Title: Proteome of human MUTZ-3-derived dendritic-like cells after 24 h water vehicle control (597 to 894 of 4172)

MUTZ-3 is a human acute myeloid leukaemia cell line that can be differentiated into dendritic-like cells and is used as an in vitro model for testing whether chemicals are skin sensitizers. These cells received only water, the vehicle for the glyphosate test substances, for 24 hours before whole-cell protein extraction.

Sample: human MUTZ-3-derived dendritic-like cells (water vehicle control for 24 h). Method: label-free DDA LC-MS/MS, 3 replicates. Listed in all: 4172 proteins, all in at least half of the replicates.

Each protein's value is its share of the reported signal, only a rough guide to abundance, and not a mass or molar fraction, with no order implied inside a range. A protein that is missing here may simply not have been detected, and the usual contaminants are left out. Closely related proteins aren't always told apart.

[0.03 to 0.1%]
Gene name	Protein name
ACLY	ATP-citrate synthase
ANP32E	Acidic leucine-rich nuclear phosphoprotein 32 family member E
AP1G2	AP-1 complex subunit gamma-like 2
ARF3/ARF1	ADP-ribosylation factor 3
ARF4	ADP-ribosylation factor 4
CARS2	Probable cysteine--tRNA ligase, mitochondrial
CASP6	Caspase-6
CBX3	Chromobox protein homolog 3
COPG1	Coatomer subunit gamma-1
CSE1L	Exportin-2
DHX15	ATP-dependent RNA helicase DHX15
DNAJA1	DnaJ homolog subfamily A member 1
DYNC1H1	Cytoplasmic dynein 1 heavy chain 1
EFHD2	EF-hand domain-containing protein D2
EIF3F	Eukaryotic translation initiation factor 3 subunit F
EPRS1	Bifunctional glutamate/proline--tRNA ligase
GGCT	Gamma-glutamylcyclotransferase
GLO1	Lactoylglutathione lyase
GLUD2/GLUD1	Glutamate dehydrogenase 2, mitochondrial
HDGF	Hepatoma-derived growth factor
ITGAM	Integrin alpha-M
LAMP2	Lysosome-associated membrane glycoprotein 2
MAPRE1	Microtubule-associated protein RP/EB family member 1
MCCC2	Methylcrotonoyl-CoA carboxylase beta chain, mitochondrial
MCM2	DNA replication licensing factor MCM2
MCM5	DNA replication licensing factor MCM5
MRPS7	Small ribosomal subunit protein uS7m
MTOR	Serine/threonine-protein kinase mTOR
NARS1	Asparagine--tRNA ligase, cytoplasmic
NDUFAF2	NADH dehydrogenase [ubiquinone] 1 alpha subcomplex assembly factor 2
NME1	Nucleoside diphosphate kinase A
NSFL1C	NSFL1 cofactor p47
NUDT21	Cleavage and polyadenylation specificity factor subunit 5
PDCD4	Programmed cell death protein 4
PEPD	Xaa-Pro dipeptidase
PGLS	6-phosphogluconolactonase
PPP1CA/PPP1CC/PPP1CB	Serine/threonine-protein phosphatase PP1-alpha catalytic subunit
PSMD4	26S proteasome non-ATPase regulatory subunit 4
PTMA	Prothymosin alpha
RAB1A	Ras-related protein Rab-1A
RNPEP	Aminopeptidase B
RPL35A	Large ribosomal subunit protein eL33
SEPTIN7	Septin-7
SMC1A	Structural maintenance of chromosomes protein 1A
SMCHD1	Structural maintenance of chromosomes flexible hinge domain-containing protein 1
SNRNP70	U1 small nuclear ribonucleoprotein 70 kDa
SOD2	Superoxide dismutase [Mn], mitochondrial
SON	Protein SON
SPTBN1	Spectrin beta chain, non-erythrocytic 1
SSR1	Translocon-associated protein subunit alpha
STOML2	Stomatin-like protein 2, mitochondrial
STX8	Syntaxin-8
TBL1XR1	F-box-like/WD repeat-containing protein TBL1XR1
TLN2/TLN1	Talin-2
TMED9	Transmembrane emp24 domain-containing protein 9
TPT1	Translationally-controlled tumor protein
TXNL1	Thioredoxin-like protein 1

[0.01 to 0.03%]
Gene name	Name
ABCE1	ATP-binding cassette sub-family E member 1
ACACA	Acetyl-CoA carboxylase 1
ACE	Angiotensin-converting enzyme
ACTR1B/ACTR1A	Beta-centractin
AHCYL1	S-adenosylhomocysteine hydrolase-like protein 1
AHCYL2/AHCYL1	Adenosylhomocysteinase 3
AKR7A2	Aflatoxin B1 aldehyde reductase member 2
ALYREF	THO complex subunit 4
ANXA6	Annexin A6
ANXA7	Annexin A7
AP1G1	AP-1 complex subunit gamma-1
AP2A2/AP2A1	AP-2 complex subunit alpha-2
AP2B1/AP1B1	AP-2 complex subunit beta
ARHGAP25	Rho GTPase-activating protein 25
ARHGEF1	Rho guanine nucleotide exchange factor 1
ARHGEF2	Rho guanine nucleotide exchange factor 2
ARL6IP5	PRA1 family protein 3
ARMT1	Damage-control phosphatase ARMT1
ARPC5	Actin-related protein 2/3 complex subunit 5
ARPC5L	Actin-related protein 2/3 complex subunit 5-like protein
ARRB1	Beta-arrestin-1
ATP1A1	Sodium/potassium-transporting ATPase subunit alpha-1
ATP5PD	ATP synthase peripheral stalk subunit d, mitochondrial
ATP6V1B2	V-type proton ATPase subunit B, brain isoform
BAX	Apoptosis regulator BAX
BST2	Bone marrow stromal antigen 2
BUB3	Mitotic checkpoint protein BUB3
BZW1	eIF5-mimic protein 2
C1QBP	Complement component 1 Q subcomponent-binding protein, mitochondrial
CACYBP	Calcyclin-binding protein
CAND1	Cullin-associated NEDD8-dissociated protein 1
CAPN1	Calpain-1 catalytic subunit
CAPNS2/CAPNS1	Calpain small subunit 2
CCAR2	Cell cycle and apoptosis regulator protein 2
CD44	CD44 antigen
CEBPZ	CCAAT/enhancer-binding protein zeta
CMPK1	UMP-CMP kinase
CNDP2	Cytosolic non-specific dipeptidase
COPA	Coatomer subunit alpha
COPB1	Coatomer subunit beta
COPB2	Coatomer subunit beta'
CSDE1	Cold shock domain-containing protein E1
CTSZ	Cathepsin Z
CUL3	Cullin-3
CYB5R3	NADH-cytochrome b5 reductase 3
DAD1	Dolichyl-diphosphooligosaccharide--protein glycosyltransferase subunit DAD1
DARS2	Aspartate--tRNA ligase, mitochondrial
DDB1	DNA damage-binding protein 1
DDX19A/DDX19B	ATP-dependent RNA helicase DDX19A
DDX21	Nucleolar RNA helicase 2
DDX39A	ATP-dependent RNA helicase DDX39A
DDX3X/DDX3Y	ATP-dependent RNA helicase DDX3X
DECR1	2,4-dienoyl-CoA reductase [(3E)-enoyl-CoA-producing], mitochondrial
DHRS7	Dehydrogenase/reductase SDR family member 7
DHX16	Pre-mRNA-splicing factor ATP-dependent RNA helicase DHX16
DLST	Dihydrolipoyllysine-residue succinyltransferase component of 2-oxoglutarate dehydrogenase complex, mitochondrial
DUT	Deoxyuridine 5'-triphosphate nucleotidohydrolase, mitochondrial
ECHS1	Enoyl-CoA hydratase, mitochondrial
EFTUD2	116 kDa U5 small nuclear ribonucleoprotein component
EIF2S1	Eukaryotic translation initiation factor 2 subunit 1
EIF3A	Eukaryotic translation initiation factor 3 subunit A
EIF3D	Eukaryotic translation initiation factor 3 subunit D
EIF3E	Eukaryotic translation initiation factor 3 subunit E
EIF3K	Eukaryotic translation initiation factor 3 subunit K
EIF3L	Eukaryotic translation initiation factor 3 subunit L
EIF4A2	Eukaryotic initiation factor 4A-II
EIF4A3	Eukaryotic initiation factor 4A-III
EIF4E	Eukaryotic translation initiation factor 4E
EIF6	Eukaryotic translation initiation factor 6
ESYT1	Extended synaptotagmin-1
ETF1	Eukaryotic peptide chain release factor subunit 1
ETFA	Electron transfer flavoprotein subunit alpha, mitochondrial
FAH	Fumarylacetoacetase
FAM162A	Protein FAM162A
FAM98A	Protein FAM98A
FARSB	Phenylalanine--tRNA ligase beta subunit
FASTKD5	FAST kinase domain-containing protein 5, mitochondrial
FBL	rRNA 2'-O-methyltransferase fibrillarin
FBLL1/FBL	RNA 2'-O-methyltransferase FBLL1
FKBP5	Peptidyl-prolyl cis-trans isomerase FKBP5
FLNB	Filamin-B
FNBP1	Formin-binding protein 1
FUBP1	Far upstream element-binding protein 1
FUCA1	Tissue alpha-L-fucosidase
GAPVD1	GTPase-activating protein and VPS9 domain-containing protein 1
GARS1	Glycine--tRNA ligase
GATD3	Glutamine amidotransferase-like class 1 domain-containing protein 3, mitochondrial
GCA	Grancalcin
GCN1	Stalled ribosome sensor GCN1
GPD1L	Glycerol-3-phosphate dehydrogenase 1-like protein
GRB2	Growth factor receptor-bound protein 2
H2AZ2/H2AZ1	Histone H2A.V
HINT1	Adenosine 5'-monophosphoramidase HINT1
HK2	Hexokinase-2
HMOX2	Heme oxygenase 2
HPRT1	Hypoxanthine-guanine phosphoribosyltransferase
HSD17B10	3-hydroxyacyl-CoA dehydrogenase type-2
HSD17B11	Estradiol 17-beta-dehydrogenase 11
HSD17B12	Very-long-chain 3-oxoacyl-CoA reductase
IARS1	Isoleucine--tRNA ligase, cytoplasmic
ICAM3	Intercellular adhesion molecule 3
IMMT	MICOS complex subunit MIC60
IPO11	Importin-11
IQGAP2	Ras GTPase-activating-like protein IQGAP2
ISG15	Ubiquitin-like protein ISG15
ITGB1	Integrin beta-1
KHDRBS1	KH domain-containing, RNA-binding, signal transduction-associated protein 1
KIF5B	Kinesin-1 heavy chain
KTN1	Kinectin
LASP1	LIM and SH3 domain protein 1
LENG8	Leukocyte receptor cluster member 8
LGALS3BP	Galectin-3-binding protein
LIG1	DNA ligase 1
LRRC59	Leucine-rich repeat-containing protein 59
LSG1	Large subunit GTPase 1 homolog
M6PR	Cation-dependent mannose-6-phosphate receptor
MACF1	Microtubule-actin cross-linking factor 1, isoforms 1/2/3/4/5
MARS1	Methionine--tRNA ligase, cytoplasmic
MCM3	DNA replication licensing factor MCM3
MCM6	DNA replication licensing factor MCM6
MGST2	Microsomal glutathione S-transferase 2
MTHFD1L	Monofunctional C1-tetrahydrofolate synthase, mitochondrial
MYDGF	Myeloid-derived growth factor
MYL6	Myosin light polypeptide 6
MYO1G	Unconventional myosin-Ig
NASP	Nuclear autoantigenic sperm protein
NDUFA9	NADH dehydrogenase [ubiquinone] 1 alpha subcomplex subunit 9, mitochondrial
NDUFB4	NADH dehydrogenase [ubiquinone] 1 beta subcomplex subunit 4
NDUFS3	NADH dehydrogenase [ubiquinone] iron-sulfur protein 3, mitochondrial
NIP7	60S ribosome subunit biogenesis protein NIP7 homolog
NRDC	Nardilysin
NUFIP2	FMR1-interacting protein NUFIP2
NUP107	Nuclear pore complex protein Nup107
NUP133	Nuclear pore complex protein Nup133
NUP214	Nuclear pore complex protein Nup214
OAS2	2'-5'-oligoadenylate synthase 2
OAS3	2'-5'-oligoadenylate synthase 3
OLA1	Obg-like ATPase 1
OTUB1	Ubiquitin thioesterase OTUB1
PAK3/PAK2/PAK1	Serine/threonine-protein kinase PAK 3
PALD1	Paladin
PDCD6IP	Programmed cell death 6-interacting protein
PDHA1	Pyruvate dehydrogenase E1 component subunit alpha, somatic form, mitochondrial
PDHB	Pyruvate dehydrogenase E1 component subunit beta, mitochondrial
PDIA4	Protein disulfide-isomerase A4
PFKL	ATP-dependent 6-phosphofructokinase, liver type
PHPT1	14 kDa phosphohistidine phosphatase
PLIN3	Perilipin-3
POLR1E	DNA-directed RNA polymerase I subunit RPA49
POLR1F	DNA-directed RNA polymerase I subunit RPA43
PPIF	Peptidyl-prolyl cis-trans isomerase F, mitochondrial
PPM1F	Protein phosphatase 1F
PPT1	Palmitoyl-protein thioesterase 1
PRMT1	Protein arginine N-methyltransferase 1
PSMA2	Proteasome subunit alpha type-2
PSMA4	Proteasome subunit alpha type-4
PSMA7	Proteasome subunit alpha type-7
PSMB2	Proteasome subunit beta type-2
PSMB3	Proteasome subunit beta type-3
PSMC3	26S proteasome regulatory subunit 6A
PSMC4	26S proteasome regulatory subunit 6B
PSMC5	26S proteasome regulatory subunit 8
PSMD12	26S proteasome non-ATPase regulatory subunit 12
PSMD14	26S proteasome non-ATPase regulatory subunit 14
PSMD3	26S proteasome non-ATPase regulatory subunit 3
PSMD7	26S proteasome non-ATPase regulatory subunit 7
PSME3	Proteasome activator complex subunit 3
PSPC1	Paraspeckle component 1
PUS7	Pseudouridylate synthase 7 homolog
PYCARD	Apoptosis-associated speck-like protein containing a CARD
PYCR2	Pyrroline-5-carboxylate reductase 2
RAB2A	Ras-related protein Rab-2A
RAB8B	Ras-related protein Rab-8B
RALY	RNA-binding protein Raly
RARS1	Arginine--tRNA ligase, cytoplasmic
RBM14	RNA-binding protein 14
RBM22	Pre-mRNA-splicing factor RBM22
RBM39	RNA-binding protein 39
RBMX/RBMXL1	RNA-binding motif protein, X chromosome
RCC1	Regulator of chromosome condensation
RHOB/RHOA/RHOC	Rho-related GTP-binding protein RhoB
RPL26	Large ribosomal subunit protein uL24
RPLP2	Large ribosomal subunit protein P2
RPS24	Small ribosomal subunit protein eS24
RPS27	Small ribosomal subunit protein eS27
RRBP1	Ribosome-binding protein 1
RRM1	Ribonucleoside-diphosphate reductase large subunit
RUFY1	RUN and FYVE domain-containing protein 1
SAFB	Scaffold attachment factor B1
SARS1	Serine--tRNA ligase, cytoplasmic
SBNO1	Protein strawberry notch homolog 1
SCAMP2	Secretory carrier-associated membrane protein 2
SDHA	Succinate dehydrogenase [ubiquinone] flavoprotein subunit, mitochondrial
SDHB	Succinate dehydrogenase [ubiquinone] iron-sulfur subunit, mitochondrial
SEC23B	Protein transport protein Sec23B
SEC63	Translocation protein SEC63 homolog
SERPINH1	Serpin H1
SF3A3	Splicing factor 3A subunit 3
SF3B3	Splicing factor 3B subunit 3
SH3BGRL3	SH3 domain-binding glutamic acid-rich-like protein 3
SLC25A4/SLC25A5	ADP/ATP translocase 1
SLC3A2	Amino acid transporter heavy chain SLC3A2
SMARCAD1	SWI/SNF-related matrix-associated actin-dependent regulator of chromatin subfamily A containing DEAD/H box 1
SMC4	Structural maintenance of chromosomes protein 4
SNRPA1	U2 small nuclear ribonucleoprotein A'
SNRPD3	Small nuclear ribonucleoprotein Sm D3
SRM	Spermidine synthase
SRP68	Signal recognition particle subunit SRP68
SRSF4	Serine/arginine-rich splicing factor 4
SSR4	Translocon-associated protein subunit delta
STAT1	Signal transducer and activator of transcription 1-alpha/beta
STMN2/STMN1	Stathmin-2
STRAP	Serine-threonine kinase receptor-associated protein
SUB1	Activated RNA polymerase II transcriptional coactivator p15
SUCLG1	Succinate--CoA ligase [ADP/GDP-forming] subunit alpha, mitochondrial
SUN2	SUN domain-containing protein 2
TARDBP	TAR DNA-binding protein 43
TARS1	Threonine--tRNA ligase 1, cytoplasmic
TBK1	Serine/threonine-protein kinase TBK1
TEX10	Testis-expressed protein 10
TIAL1	Nucleolysin TIAR
TIMM44	Mitochondrial import inner membrane translocase subunit TIM44
TMED8	Protein TMED8
TMX1	Thioredoxin-related transmembrane protein 1
TNFAIP2	Tumor necrosis factor alpha-induced protein 2
TOLLIP	Toll-interacting protein
TOMM22	Mitochondrial import receptor subunit TOM22 homolog
TRABD	TraB domain-containing protein
TRMT6	tRNA (adenine(58)-N(1))-methyltransferase non-catalytic subunit TRM6
TSNAX	Translin-associated protein X
TWF2	Twinfilin-2
TXNDC5	Thioredoxin domain-containing protein 5
U2AF1	Splicing factor U2AF 35 kDa subunit
UBE2I	SUMO-conjugating enzyme UBC9
UBE2V1/UBE2V2	Ubiquitin-conjugating enzyme E2 variant 1
USP10	Ubiquitin carboxyl-terminal hydrolase 10
USP14	Ubiquitin carboxyl-terminal hydrolase 14
WARS1	Tryptophan--tRNA ligase, cytoplasmic
WAS	Actin nucleation-promoting factor WAS
XPO1	Exportin-1
YTHDC1	YTH domain-containing protein 1